**DDX19A (RNA helicase), Sus scrofa**

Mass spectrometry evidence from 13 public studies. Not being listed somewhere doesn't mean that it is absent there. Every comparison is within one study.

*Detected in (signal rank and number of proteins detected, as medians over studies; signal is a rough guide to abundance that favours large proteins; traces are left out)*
anterior pituitary cells — #870 of 6400 (1 study)
longissimus dorsi muscle — #1300 of 5100 (1 study)
pancreas — #1500 of 6500 (2 studies, 1300 to 1700)
airway leukocytes — #950 of 2400 (1 study)
pancreatic ductal organoids — #1800 of 8300 (1 study)
oocytes — #860 of 1700 (1 study)
granulosa cells — #1300 of 3100 (1 study)
lung lower lobe — #1400 of 3200 (1 study)
skeletal muscle — #1400 of 3000 (1 study)
caudate nucleus — #1900 of 5100 (1 study)
lung upper lobe — #1400 of 2900 (1 study)
cerebral cortex — #1900 of 4600 (1 study)
lung — #2400 of 4200 (2 studies, 900 to 3900)
heart left ventricle — #2200 of 3500 (1 study)